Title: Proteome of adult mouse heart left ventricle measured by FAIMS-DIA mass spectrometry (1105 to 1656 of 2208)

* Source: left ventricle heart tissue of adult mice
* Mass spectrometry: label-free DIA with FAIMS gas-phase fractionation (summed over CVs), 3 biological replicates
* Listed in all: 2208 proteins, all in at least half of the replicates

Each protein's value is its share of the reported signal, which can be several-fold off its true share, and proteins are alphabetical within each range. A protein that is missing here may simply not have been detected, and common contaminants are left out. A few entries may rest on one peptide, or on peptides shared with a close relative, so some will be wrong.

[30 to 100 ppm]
* Abcb10 (ATP-binding cassette sub-family B member 10, mitochondrial)
* Abhd10 (Palmitoyl-protein thioesterase ABHD10, mitochondrial)
* Abhd16a (Phosphatidylserine lipase ABHD16A)
* Acad11 (Acyl-CoA dehydrogenase family member 11)
* Acp1 (Low molecular weight phosphotyrosine protein phosphatase)
* Acy3 (N-acyl-aromatic-L-amino acid amidohydrolase (carboxylate-forming))
* Add1 (Alpha-adducin)
* Adh1 (Alcohol dehydrogenase 1)
* Adprh (ADP-ribosylhydrolase ARH1)
* Aimp2 (Aminoacyl tRNA synthase complex-interacting multifunctional protein 2)
* Aldh3a2 (Aldehyde dehydrogenase family 3 member A2)
* Ap2a1 (AP-2 complex subunit alpha-1)
* Ap2a2 (AP-2 complex subunit alpha-2)
* Ap2b1 (AP-2 complex subunit beta)
* Ap2s1 (AP-2 complex subunit sigma)
* Apex1 (DNA repair nuclease/redox regulator APEX1)
* Arpc2 (Actin-related protein 2/3 complex subunit 2)
* Atxn10 (Ataxin-10)
* Bag2 (BAG family molecular chaperone regulator 2)
* Blvrb (Flavin reductase (NADPH))
* Bpnt1 (3'(2'),5'-bisphosphate nucleotidase 1)
* Ca14 (Carbonic anhydrase 14)
* Camk2a (Calcium/calmodulin-dependent protein kinase type II subunit alpha)
* Cbr2 (Carbonyl reductase [NADPH] 2)
* Cd47 (Leukocyte surface antigen CD47)
* Cenpv (Centromere protein V)
* Cfh (Complement factor H)
* Cisd1 (CDGSH iron-sulfur domain-containing protein 1)
* Clpb (Mitochondrial disaggregase)
* Clpx (ATP-dependent clpX-like chaperone, mitochondrial)
* Cops2 (COP9 signalosome complex subunit 2)
* Cops4 (COP9 signalosome complex subunit 4)
* Cops7a (COP9 signalosome complex subunit 7a)
* Coq7 (NADPH-dependent 3-demethoxyubiquinone 3-hydroxylase, mitochondrial)
* Coro1b (Coronin-1B)
* Cox7c (Cytochrome c oxidase subunit 7C, mitochondrial)
* Cryz (Quinone oxidoreductase)
* Ctnnd1 (Catenin delta-1)
* Ctps1 (CTP synthase 1)
* Cul5 (Cullin-5)
* Dag1 (Dystroglycan 1)
* Dcakd (Dephospho-CoA kinase domain-containing protein)
* Dctn1 (Dynactin subunit 1)
* Ddx39a (ATP-dependent RNA helicase DDX39A)
* Ddx5 (Probable ATP-dependent RNA helicase DDX5)
* Dmac2l (ATP synthase subunit s, mitochondrial)
* Dnajb4 (DnaJ homolog subfamily B member 4)
* Dtna (Dystrobrevin alpha)
* Ecpas (Proteasome adapter and scaffold protein ECM29)
* Eif3b (Eukaryotic translation initiation factor 3 subunit B)
* Eif3c (Eukaryotic translation initiation factor 3 subunit C)
* Eif3d (Eukaryotic translation initiation factor 3 subunit D)
* Eif3f (Eukaryotic translation initiation factor 3 subunit F)
* Eif4a1 (Eukaryotic initiation factor 4A-I)
* Eif4b (Eukaryotic translation initiation factor 4B)
* Eif4e (Eukaryotic translation initiation factor 4E)
* Eif4g2 (Eukaryotic translation initiation factor 4 gamma 2)
* Emc1 (ER membrane protein complex subunit 1)
* Ephx1 (Epoxide hydrolase 1)
* Erlin2 (Erlin-2)
* Etf1 (Eukaryotic peptide chain release factor subunit 1)
* F13a1 (Coagulation factor XIII A chain)
* Fabp5 (Fatty acid-binding protein 5)
* Farsa (Phenylalanine--tRNA ligase alpha subunit)
* Farsb (Phenylalanine--tRNA ligase beta subunit)
* Fbn1 (Fibrillin-1)
* Fhl1 (Four and a half LIM domains protein 1)
* Fhod3 (FH1/FH2 domain-containing protein 3)
* Fkbp1a (Peptidyl-prolyl cis-trans isomerase FKBP1A)
* Flnb (Filamin-B)
* Fmo1 (Flavin-containing monooxygenase 1)
* Fmod (Fibromodulin)
* Fn3k (Fructosamine-3-kinase)
* Fus (RNA-binding protein FUS)
* Gaa (Lysosomal alpha-glucosidase)
* Gcat (2-amino-3-ketobutyrate coenzyme A ligase, mitochondrial)
* Gcn1 (Stalled ribosome sensor GCN1)
* Glrx5 (Glutaredoxin-related protein 5, mitochondrial)
* Gls (Glutaminase kidney isoform, mitochondrial)
* Gltp (Glycolipid transfer protein)
* Gmps (GMP synthase [glutamine-hydrolyzing])
* Gpam (Glycerol-3-phosphate acyltransferase 1, mitochondrial)
* Gpt (Alanine aminotransferase 1)
* Gspt1 (Eukaryotic peptide chain release factor GTP-binding subunit ERF3A)
* Gsr (Glutathione reductase, mitochondrial)
* H1-4 (Histone H1.4)
* Hax1 (HCLS1-associated protein X-1)
* Hint1 (Adenosine 5'-monophosphoramidase HINT1)
* Hip1 (Huntingtin-interacting protein 1)
* Hnrnpa0 (Heterogeneous nuclear ribonucleoprotein A0)
* Hnrnpl (Heterogeneous nuclear ribonucleoprotein L)
* Hp (Haptoglobin)
* Hsd17b12 (Very-long-chain 3-oxoacyl-CoA reductase)
* Hspa12a (Heat shock 70 kDa protein 12A)
* Iba57 (Iron-sulfur cluster assembly factor IBA57, mitochondrial)
* Ide (Insulin-degrading enzyme)
* Impdh2 (Inosine-5'-monophosphate dehydrogenase 2)
* Inhca (Inhibitor of carbonic anhydrase)
* Isyna1 (Inositol-3-phosphate synthase 1)
* Itih1 (Inter-alpha-trypsin inhibitor heavy chain H1)
* Kif5b (Kinesin-1 heavy chain)
* Kyat1 (Kynurenine--oxoglutarate transaminase 1)
* Lama5 (Laminin subunit alpha-5)
* Lamtor3 (Ragulator complex protein LAMTOR3)
* Lmnb1 (Lamin-B1)
* Lpin1 (Phosphatidate phosphatase LPIN1)
* Lrrc59 (Leucine-rich repeat-containing protein 59)
* Lyrm7 (Complex III assembly factor LYRM7)
* Map2k4 (Dual specificity mitogen-activated protein kinase kinase 4)
* Mapk1 (Mitogen-activated protein kinase 1)
* Mat2b (Methionine adenosyltransferase 2 subunit beta)
* Mmab (Corrinoid adenosyltransferase MMAB)
* Mpst (3-mercaptopyruvate sulfurtransferase)
* Mpv17 (Mitochondrial inner membrane protein Mpv17)
* Mrpl24 (Large ribosomal subunit protein uL24m)
* Mrpl41 (Large ribosomal subunit protein mL41)
* Mrpl45 (Large ribosomal subunit protein mL45)
* Mrps17 (Small ribosomal subunit protein uS17m)
* Mrps21 (Small ribosomal subunit protein bS21m)
* Mrps25 (Small ribosomal subunit protein mS25)
* Mrps27 (Small ribosomal subunit protein mS27)
* Mrps7 (Small ribosomal subunit protein uS7m)
* Msi2 (RNA-binding protein Musashi homolog 2)
* Mtarc2 (Mitochondrial amidoxime reducing component 2)
* Mtfr1l (Mitochondrial fission regulator 1-like)
* Mthfd1 (C-1-tetrahydrofolate synthase, cytoplasmic)
* Mtif2 (Translation initiation factor IF-2, mitochondrial)
* Myl9 (Myosin regulatory light polypeptide 9)
* Nadk2 (NAD kinase 2, mitochondrial)
* Nae1 (NEDD8-activating enzyme E1 regulatory subunit)
* Ndufa3 (NADH dehydrogenase [ubiquinone] 1 alpha subcomplex subunit 3)
* Ndufaf5 (Arginine-hydroxylase NDUFAF5, mitochondrial)
* Nedd8 (Ubiquitin-like protein NEDD8)
* Nploc4 (Nuclear protein localization protein 4 homolog)
* Nsfl1c (NSFL1 cofactor p47)
* Nudc (Nuclear migration protein nudC)
* Nudt2 (Bis(5'-nucleosyl)-tetraphosphatase [asymmetrical])
* Osbpl1a (Oxysterol-binding protein-related protein 1)
* Pafah1b2 (Platelet-activating factor acetylhydrolase IB subunit alpha2)
* Pecam1 (Platelet endothelial cell adhesion molecule)
* Phyhd1 (Phytanoyl-CoA dioxygenase domain-containing protein 1)
* Pi4ka (Phosphatidylinositol 4-kinase alpha)
* Plcd1 (1-phosphatidylinositol 4,5-bisphosphate phosphodiesterase delta-1)
* Plpbp (Pyridoxal phosphate homeostasis protein)
* Por (NADPH--cytochrome P450 reductase)
* Ppm1b (Protein phosphatase 1B)
* Ppme1 (Protein phosphatase methylesterase 1)
* Ppp1r12b (Protein phosphatase 1 regulatory subunit 12B)
* Ppp1r14c (Protein phosphatase 1 regulatory subunit 14C)
* Ppp1r3a (Protein phosphatase 1 regulatory subunit 3A)
* Ppp2r5e (Serine/threonine-protein phosphatase 2A 56 kDa regulatory subunit epsilon isoform)
* Prkag1 (5'-AMP-activated protein kinase subunit gamma-1)
* Prmt1 (Protein arginine N-methyltransferase 1)
* Prodh (Proline dehydrogenase 1, mitochondrial)
* Prpf19 (Pre-mRNA-processing factor 19)
* Prune1 (Exopolyphosphatase PRUNE1)
* Prxl2a (Peroxiredoxin-like 2A)
* Psma4 (Proteasome subunit alpha type-4)
* Psma5 (Proteasome subunit alpha type-5)
* Psmd12 (26S proteasome non-ATPase regulatory subunit 12)
* Psme4 (Proteasome activator complex subunit 4)
* Ptbp1 (Polypyrimidine tract-binding protein 1)
* Ptges3 (Prostaglandin E synthase 3)
* Ptgis (Prostacyclin synthase)
* Ptpmt1 (Phosphatidylglycerophosphatase and protein-tyrosine phosphatase 1)
* Qrsl1 (Glutamyl-tRNA(Gln) amidotransferase subunit A, mitochondrial)
* Rab8a (Ras-related protein Rab-8A)
* Reep5 (Receptor expression-enhancing protein 5)
* Rhoa (Transforming protein RhoA)
* Rhot1 (Mitochondrial Rho GTPase 1)
* Rhot2 (Mitochondrial Rho GTPase 2)
* Rpl24 (Large ribosomal subunit protein eL24)
* Rpl3 (Large ribosomal subunit protein uL3)
* Rplp1 (Large ribosomal subunit protein P1)
* Rps19 (Small ribosomal subunit protein eS19)
* Rras (Ras-related protein R-Ras)
* Sirt5 (NAD-dependent protein deacylase sirtuin-5, mitochondrial)
* Slc25a22 (Mitochondrial glutamate carrier 1)
* Sms (Spermine synthase)
* Sntb2 (Beta-2-syntrophin)
* Spag9 (C-Jun-amino-terminal kinase-interacting protein 4)
* Spg7 (Mitochondrial inner membrane m-AAA protease component paraplegin)
* Spryd4 (SPRY domain-containing protein 4)
* Spta1 (Spectrin alpha chain, erythrocytic 1)
* Srprb (Signal recognition particle receptor subunit beta)
* Strap (Serine-threonine kinase receptor-associated protein)
* Sun2 (SUN domain-containing protein 2)
* Synj2bp (Synaptojanin-2-binding protein)
* Synpo (Synaptopodin)
* Tagln2 (Transgelin-2)
* Tango2 (Transport and Golgi organization 2 homolog)
* Tars1 (Threonine--tRNA ligase 1, cytoplasmic)
* Tars3 (Threonine--tRNA ligase 2, cytoplasmic)
* Tefm (Transcription elongation factor, mitochondrial)
* Timm29 (Mitochondrial import inner membrane translocase subunit Tim29)
* Tm9sf2 (Transmembrane 9 superfamily member 2)
* Tmlhe (Trimethyllysine dioxygenase, mitochondrial)
* Tmx1 (Thioredoxin-related transmembrane protein 1)
* Tomm40 (Mitochondrial import receptor subunit TOM40 homolog)
* Tomm40l (Mitochondrial import receptor subunit TOM40B)
* Tpt1 (Translationally-controlled tumor protein)
* Tra2b (Transformer-2 protein homolog beta)
* Ubr4 (E3 ubiquitin-protein ligase UBR4)
* Uggt1 (UDP-glucose:glycoprotein glucosyltransferase 1)
* Upf1 (Regulator of nonsense transcripts 1)
* Usp15 (Ubiquitin carboxyl-terminal hydrolase 15)
* Usp7 (Ubiquitin carboxyl-terminal hydrolase 7)
* Vapb (Vesicle-associated membrane protein-associated protein B)
* Vldlr (Very low-density lipoprotein receptor)
* Vps45 (Vacuolar protein sorting-associated protein 45)
* Vwa1 (von Willebrand factor A domain-containing protein 1)
* Wfs1 (Wolframin)
* Yars1 (Tyrosine--tRNA ligase, cytoplasmic)
* Ywhab (14-3-3 protein beta/alpha)
* Zmpste24 (CAAX prenyl protease 1 homolog)

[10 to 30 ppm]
* Aars1 (Alanine--tRNA ligase, cytoplasmic)
* Abcf1 (ATP-binding cassette sub-family F member 1)
* Abhd12 (Lysophosphatidylserine lipase ABHD12)
* Abhd5 (1-acylglycerol-3-phosphate O-acyltransferase ABHD5)
* Actr10 (Actin-related protein 10)
* Acyp1 (Acylphosphatase-1)
* Add3 (Gamma-adducin)
* Ak4 (Adenylate kinase 4, mitochondrial)
* Aldh7a1 (Alpha-aminoadipic semialdehyde dehydrogenase)
* Aldh9a1 (4-trimethylaminobutyraldehyde dehydrogenase)
* Ampd3 (AMP deaminase 3)
* Anp32e (Acidic leucine-rich nuclear phosphoprotein 32 family member E)
* Aoc3 (Amine oxidase [copper-containing] 3)
* Ap1m1 (AP-1 complex subunit mu-1)
* Api5 (Apoptosis inhibitor 5)
* Apoa4 (Apolipoprotein A-IV)
* Aqp1 (Aquaporin-1)
* Arcn1 (Coatomer subunit delta)
* Arhgdib (Rho GDP-dissociation inhibitor 2)
* Arl3 (ADP-ribosylation factor-like protein 3)
* Arpc3 (Actin-related protein 2/3 complex subunit 3)
* Arpc5l (Actin-related protein 2/3 complex subunit 5-like protein)
* Asb2 (Ankyrin repeat and SOCS box protein 2)
* Atl2 (Atlastin-2)
* Atp6v1a (V-type proton ATPase catalytic subunit A)
* Atp6v1e1 (V-type proton ATPase subunit E 1)
* Blmh (Bleomycin hydrolase)
* Bpgm (Bisphosphoglycerate mutase)
* C4b (Complement C4-B)
* Ca1 (Carbonic anhydrase 1)
* Camk1 (Calcium/calmodulin-dependent protein kinase type 1)
* Caprin1 (Caprin-1)
* Ccdc124 (Coiled-coil domain-containing protein 124)
* Ccdc47 (PAT complex subunit CCDC47)
* Cd38 (ADP-ribosyl cyclase/cyclic ADP-ribose hydrolase 1)
* Cdk5 (Cyclin-dependent kinase 5)
* Cdv3 (Protein CDV3)
* Cfd (Complement factor D)
* Cfi (Complement factor I)
* Clasp1 (CLIP-associating protein 1)
* Clic1 (Chloride intracellular channel protein 1)
* Clic5 (Chloride intracellular channel protein 5)
* Clpp (ATP-dependent Clp protease proteolytic subunit, mitochondrial)
* Cnbp (CCHC-type zinc finger nucleic acid binding protein)
* Coasy (Bifunctional coenzyme A synthase)
* Cog1 (Conserved oligomeric Golgi complex subunit 1)
* Col4a2 (Collagen alpha-2(IV) chain)
* Copb2 (Coatomer subunit beta')
* Copg1 (Coatomer subunit gamma-1)
* Copg2 (Coatomer subunit gamma-2)
* Cops3 (COP9 signalosome complex subunit 3)
* Cops6 (COP9 signalosome complex subunit 6)
* Cops8 (COP9 signalosome complex subunit 8)
* Coq4 (Ubiquinone biosynthesis protein COQ4 homolog, mitochondrial)
* Cotl1 (Coactosin-like protein)
* Cox6a1 (Cytochrome c oxidase subunit 6A1, mitochondrial)
* Cpne1 (Copine-1)
* Cpq (Carboxypeptidase Q)
* Creg1 (Protein CREG1)
* Crkl (Crk-like protein)
* Csnk1a1 (Casein kinase I isoform alpha)
* Cspg4 (Chondroitin sulfate proteoglycan 4)
* Csrp1 (Cysteine and glycine-rich protein 1)
* Cul4a (Cullin-4A)
* Cyp4b1 (Cytochrome P450 4B1)
* Cyrib (CYFIP-related Rac1 interactor B)
* Dbi (Acyl-CoA-binding protein)
* Dctn2 (Dynactin subunit 2)
* Dcun1d2 (DCN1-like protein 2)
* Ddx3y (ATP-dependent RNA helicase DDX3Y)
* Ddx6 (Probable ATP-dependent RNA helicase DDX6)
* Denr (Density-regulated protein)
* Derl1 (Derlin-1)
* Dhrs7 (Dehydrogenase/reductase SDR family member 7)
* Dhrs7b (Dehydrogenase/reductase SDR family member 7B)
* Dmpk (Myotonin-protein kinase)
* Dnaja1 (DnaJ homolog subfamily A member 1)
* Dnajc28 (DnaJ homolog subfamily C member 28)
* Dph5 (Diphthine methyl ester synthase)
* Dpm1 (Dolichol-phosphate mannosyltransferase subunit 1)
* Drg2 (Developmentally-regulated GTP-binding protein 2)
* Dst (Dystonin)
* Dtd1 (D-aminoacyl-tRNA deacylase 1)
* Dtd2 (D-aminoacyl-tRNA deacylase 2)
* Dync1i2 (Cytoplasmic dynein 1 intermediate chain 2)
* Ears2 (Nondiscriminating glutamyl-tRNA synthetase EARS2, mitochondrial)
* Efr3a (Protein EFR3 homolog A)
* Eftud2 (116 kDa U5 small nuclear ribonucleoprotein component)
* Ehbp1l1 (EH domain-binding protein 1-like protein 1)
* Eif3i (Eukaryotic translation initiation factor 3 subunit I)
* Eif4e3 (Eukaryotic translation initiation factor 4E type 3)
* Eif4g1 (Eukaryotic translation initiation factor 4 gamma 1)
* Eif4h (Eukaryotic translation initiation factor 4H)
* Eif6 (Eukaryotic translation initiation factor 6)
* Emc3 (ER membrane protein complex subunit 3)
* Emd (Emerin)
* Eml1 (Echinoderm microtubule-associated protein-like 1)
* Enoph1 (Enolase-phosphatase E1)
* Entpd2 (Ectonucleoside triphosphate diphosphohydrolase 2)
* Eppk1 (Epiplakin)
* Erap1 (Endoplasmic reticulum aminopeptidase 1)
* Erp44 (Endoplasmic reticulum resident protein 44)
* Esyt2 (Extended synaptotagmin-2)
* Fadd (FAS-associated death domain protein)
* Fam114a2 (Protein FAM114A2)
* Fam98a (Protein FAM98A)
* Fasn (Fatty acid synthase)
* Fau (Ubiquitin-like FUBI-ribosomal protein eS30 fusion protein)
* Fbxo22 (F-box only protein 22)
* Fbxo6 (F-box only protein 6)
* Fgf1 (Fibroblast growth factor 1)
* Fitm2 (Acyl-coenzyme A diphosphatase FITM2)
* Fkbp4 (Peptidyl-prolyl cis-trans isomerase FKBP4)
* Fmc1 (Protein FMC1 homolog)
* Fundc1 (FUN14 domain-containing protein 1)
* Galk1 (Galactokinase)
* Galt (Galactose-1-phosphate uridylyltransferase)
* Ggct (Gamma-glutamylcyclotransferase)
* Ghitm (Growth hormone-inducible transmembrane protein)
* Glrx (Glutaredoxin-1)
* Gmfb (Glia maturation factor beta)
* Gna11 (Guanine nucleotide-binding protein subunit alpha-11)
* Gnb1 (Guanine nucleotide-binding protein G(I)/G(S)/G(T) subunit beta-1)
* Gps1 (COP9 signalosome complex subunit 1)
* Guf1 (Translation factor Guf1, mitochondrial)
* Guk1 (Guanylate kinase)
* H1-5 (Histone H1.5)
* Hacd3 (Very-long-chain (3R)-3-hydroxyacyl-CoA dehydratase 3)
* Hagh (Hydroxyacylglutathione hydrolase, mitochondrial)
* Hdhd3 (Haloacid dehalogenase-like hydrolase domain-containing protein 3)
* Hdlbp (Vigilin)
* Hectd1 (E3 ubiquitin-protein ligase HECTD1)
* Hmox2 (Heme oxygenase 2)
* Hprt1 (Hypoxanthine-guanine phosphoribosyltransferase)
* Hrg (Histidine-rich glycoprotein)
* Hsdl1 (Inactive hydroxysteroid dehydrogenase-like protein 1)
* Hspa1l (Heat shock 70 kDa protein 1-like)
* Hspb8 (Heat shock protein beta-8)
* Htatip2 (Protein HTATIP2)
* Huwe1 (E3 ubiquitin-protein ligase HUWE1)
* Iah1 (Isoamyl acetate-hydrolyzing esterase 1 homolog)
* Ighm (Immunoglobulin heavy constant mu)
* Impa2 (Inositol monophosphatase 2)
* Inpp1 (Inositol polyphosphate 1-phosphatase)
* Irgm1 (Immunity-related GTPase family M protein 1)
* Itgb1bp2 (Integrin beta-1-binding protein 2)
* Itih4 (Inter alpha-trypsin inhibitor, heavy chain 4)
* Kcnj11 (ATP-sensitive inward rectifier potassium channel 11)
* Kgd4 (Alpha-ketoglutarate dehydrogenase component 4)
* Kpna1 (Importin subunit alpha-5)
* Lars1 (Leucine--tRNA ligase, cytoplasmic)
* Lars2 (Probable leucine--tRNA ligase, mitochondrial)
* Lclat1 (Lysocardiolipin acyltransferase 1)
* Lcp1 (Plastin-2)
* Ldhd (Probable D-lactate dehydrogenase, mitochondrial)
* Lgals1 (Galectin-1)
* Lhpp (Phospholysine phosphohistidine inorganic pyrophosphate phosphatase)
* Lias (Lipoyl synthase, mitochondrial)
* Lims1 (LIM and senescent cell antigen-like-containing domain protein 1)
* Lnx2 (Ligand of Numb protein X 2)
* Lrrc10 (Leucine-rich repeat-containing protein 10)
* Lsm8 (U6 snRNA-associated Sm-like protein LSm8)
* Lzic (Protein LZIC)
* Man2c1 (Alpha-mannosidase 2C1)
* Map3k20 (Mitogen-activated protein kinase kinase kinase 20)
* Map7d1 (MAP7 domain-containing protein 1)
* Mapk14 (Mitogen-activated protein kinase 14)
* Mapk3 (Mitogen-activated protein kinase 3)
* Mat2a (S-adenosylmethionine synthase isoform type-2)
* Mavs (Mitochondrial antiviral-signaling protein)
* Mcam (Cell surface glycoprotein MUC18)
* Mcee (Methylmalonyl-CoA epimerase, mitochondrial)
* Mgst1 (Microsomal glutathione S-transferase 1)
* Mipep (Mitochondrial intermediate peptidase)
* Mlf1 (Myeloid leukemia factor 1)
* Mmrn2 (Multimerin-2)
* Mob4 (MOB-like protein phocein)
* Mri1 (Methylthioribose-1-phosphate isomerase)
* Mrpl1 (Large ribosomal subunit protein uL1m)
* Mrpl14 (Large ribosomal subunit protein uL14m)
* Mrpl16 (Large ribosomal subunit protein uL16m)
* Mrpl27 (Large ribosomal subunit protein bL27m)
* Mrpl3 (Large ribosomal subunit protein uL3m)
* Mrpl58 (Large ribosomal subunit protein mL62)
* Mrps22 (Small ribosomal subunit protein mS22)
* Mrps24 (Small ribosomal subunit protein uS3m)
* Mrps26 (Small ribosomal subunit protein mS26)
* Mrps28 (Small ribosomal subunit protein bS1m)
* Mrps35 (Small ribosomal subunit protein mS35)
* Mtdh (Protein LYRIC)
* Mto1 (5-taurinomethyluridine-[tRNA] synthase subunit MTO1, mitochondrial)
* Mttp (Microsomal triglyceride transfer protein large subunit)
* Myh7b (Myosin-7B)
* Myl12b (Myosin regulatory light chain 12B)
* Myo18a (Unconventional myosin-XVIIIa)
* Mypn (Myopalladin)
* Naa25 (N-alpha-acetyltransferase 25, NatB auxiliary subunit)
* Naga (Alpha-N-acetylgalactosaminidase)
* Nars1 (Asparagine--tRNA ligase, cytoplasmic)
* Ncln (BOS complex subunit NCLN)
* Ndufaf7 (Protein arginine methyltransferase NDUFAF7, mitochondrial)
* Nfs1 (Cysteine desulfurase)
* Nif3l1 (NIF3-like protein 1)
* Nomo1 (BOS complex subunit NOMO1)
* Nop56 (Nucleolar protein 56)
* Nt5c (5'(3')-deoxyribonucleotidase, cytosolic type)
* Nt5c2 (Cytosolic purine 5'-nucleotidase)
* Ntmt1 (N-terminal Xaa-Pro-Lys N-methyltransferase 1)
* Nucb1 (Nucleobindin-1)
* Nudt6 (Nucleoside diphosphate-linked moiety X motif 6)
* Nudt8 (Mitochondrial coenzyme A diphosphatase NUDT8)
* Opa3 (Optic atrophy 3 protein homolog)
* Osbpl8 (Oxysterol-binding protein-related protein 8)
* Osbpl9 (Oxysterol-binding protein-related protein 9)
* Otud6b (Deubiquitinase OTUD6B)
* Pa2g4 (Proliferation-associated protein 2G4)
* Pakap (PALM2-AKAP2 fusion protein)
* Palmd (Palmdelphin)
* Papln (Papilin)
* Parl (Presenilin-associated rhomboid-like protein, mitochondrial)
* Pcmt1 (Protein-L-isoaspartate(D-aspartate) O-methyltransferase)
* Pdcd6 (Programmed cell death protein 6)
* Pdlim7 (PDZ and LIM domain protein 7)
* Pdxk (Pyridoxal kinase)
* Pepd (Xaa-Pro dipeptidase)
* Pgls (6-phosphogluconolactonase)
* Pgm2 (Phosphopentomutase)
* Pgrmc2 (Membrane-associated progesterone receptor component 2)
* Phyh (Phytanoyl-CoA dioxygenase, peroxisomal)
* Picalm (Phosphatidylinositol-binding clathrin assembly protein)
* Pin1 (Peptidyl-prolyl cis-trans isomerase NIMA-interacting 1)
* Pitpna (Phosphatidylinositol transfer protein alpha isoform)
* Poldip2 (Polymerase delta-interacting protein 2)
* Ppm1f (Protein phosphatase 1F)
* Ppox (Protoporphyrinogen oxidase)
* Ppp2r5c (Serine/threonine-protein phosphatase 2A 56 kDa regulatory subunit gamma isoform)
* Ppp6c (Serine/threonine-protein phosphatase 6 catalytic subunit)
* Ppt1 (Palmitoyl-protein thioesterase 1)
* Preb (Guanine nucleotide-exchange factor SEC12)
* Prkg1 (cGMP-dependent protein kinase 1)
* Prmt5 (Protein arginine N-methyltransferase 5)
* Prpsap1 (Phosphoribosyl pyrophosphate synthase-associated protein 1)
* Psma1 (Proteasome subunit alpha type-1)
* Psmd14 (26S proteasome non-ATPase regulatory subunit 14)
* Psmd4 (26S proteasome non-ATPase regulatory subunit 4)
* Psmd5 (26S proteasome non-ATPase regulatory subunit 5)
* Psmd9 (26S proteasome non-ATPase regulatory subunit 9)
* Purb (Transcriptional regulator protein Pur-beta)
* Qdpr (Dihydropteridine reductase)
* Rab12 (Ras-related protein Rab-12)
* Rab18 (Ras-related protein Rab-18)
* Rab21 (Ras-related protein Rab-21)
* Rab2a (Ras-related protein Rab-2A)
* Rab5a (Ras-related protein Rab-5A)
* Rab5b (Ras-related protein Rab-5B)
* Rab5c (Ras-related protein Rab-5C)
* Rabggta (Geranylgeranyl transferase type-2 subunit alpha)
* Rad23b (UV excision repair protein RAD23 homolog B)
* Rap1gds1 (Rap1 GTPase-GDP dissociation stimulator 1)
* Rars2 (Probable arginine--tRNA ligase, mitochondrial)
* Rasip1 (Ras-interacting protein 1)
* Rcsd1 (CapZ-interacting protein)
* Rmdn3 (Regulator of microtubule dynamics protein 3)
* Rmnd1 (Required for meiotic nuclear division protein 1 homolog)
* Rnpep (Aminopeptidase B)
* Rock2 (Rho-associated protein kinase 2)
* Romo1 (Reactive oxygen species modulator 1)
* Rpl13 (Large ribosomal subunit protein eL13)
* Rpl23 (Large ribosomal subunit protein uL14)
* Rpl8 (Large ribosomal subunit protein uL2)
* Rps15 (Small ribosomal subunit protein uS19)
* Rps20 (Small ribosomal subunit protein uS10)
* Rrad (GTP-binding protein RAD)
* Rragc (Ras-related GTP-binding protein C)
* RtcA (RNA 3'-terminal phosphate cyclase)
* Ruvbl1 (RuvB-like 1)
* S100a1 (Protein S100-A1)
* S100a9 (Protein S100-A9)
* Samhd1 (Deoxynucleoside triphosphate triphosphohydrolase SAMHD1)
* Scfd1 (Sec1 family domain-containing protein 1)
* Sco1 (Protein SCO1 homolog, mitochondrial)
* Scrn2 (Secernin-2)
* Sdcbp (Syntenin-1)
* Sec31b (Protein transport protein Sec31B)
* Serbp1 (SERPINE1 mRNA-binding protein 1)
* Sh3glb2 (Endophilin-B2)
* Slc25a10 (Mitochondrial dicarboxylate carrier)
* Slc25a35 (Solute carrier family 25 member 35)
* Slc25a40 (Mitochondrial glutathione transporter SLC25A40)
* Slc44a1 (Choline transporter-like protein 1)
* Slc44a2 (Choline transporter-like protein 2)
* Slfn5 (Schlafen family member 5)
* Slirp (SRA stem-loop-interacting RNA-binding protein, mitochondrial)
* Sp9 (Transcription factor Sp9)
* Sqstm1 (Sequestosome-1)
* Srpra (Signal recognition particle receptor subunit alpha)
* Ssr4 (Translocon-associated protein subunit delta)
* Stat3 (Signal transducer and activator of transcription 3)
* Stk39 (STE20/SPS1-related proline-alanine-rich protein kinase)
* Strn3 (Striatin-3)
* Stx12 (Syntaxin-12)
* Synpo2l (Synaptopodin 2-like protein)
* Tacc2 (Transforming acidic coiled-coil-containing protein 2)
* Tardbp (TAR DNA-binding protein 43)
* Tfam (Transcription factor A, mitochondrial)
* Timm17b (Mitochondrial import inner membrane translocase subunit Tim17-B)
* Timm21 (Mitochondrial import inner membrane translocase subunit Tim21)
* Timm22 (Mitochondrial import inner membrane translocase subunit Tim22)
* Tiprl (TIP41-like protein)
* Tjp1 (Tight junction protein 1)
* Tm9sf3 (Transmembrane 9 superfamily member 3)
* Tmed9 (Transmembrane emp24 domain-containing protein 9)
* Tmem186 (Transmembrane protein 186)
* Tmem205 (Transmembrane protein 205)
* Tmem256 (Transmembrane protein 256)
* Tmem43 (Transmembrane protein 43)
* Tmx4 (Thioredoxin-related transmembrane protein 4)
* Tnfaip8 (Tumor necrosis factor alpha-induced protein 8)
* Tomm22 (Mitochondrial import receptor subunit TOM22 homolog)
* Tpd52l2 (Tumor protein D54)
* Trappc4 (Trafficking protein particle complex subunit 4)
* Trim54 (Tripartite motif-containing protein 54)
* Trip10 (Cdc42-interacting protein 4)
* Tsg101 (Tumor susceptibility gene 101 protein)
* Tsn (Translin)
* Tspo (Translocator protein)
* Ttc7b (Tetratricopeptide repeat protein 7B)
* Txndc5 (Thioredoxin domain-containing protein 5)
* Ubap2l (Ubiquitin-associated protein 2-like)
* Ubxn1 (UBX domain-containing protein 1)
* Ufl1 (E3 UFM1-protein ligase 1)
* Ufm1 (Ubiquitin-fold modifier 1)
* Uso1 (General vesicular transport factor p115)
* Vbp1 (Prefoldin subunit 3)
* Vkorc1l1 (Vitamin K epoxide reductase complex subunit 1-like protein 1)
* Vps13c (Intermembrane lipid transfer protein VPS13C)
* Yif1b (Protein YIF1B)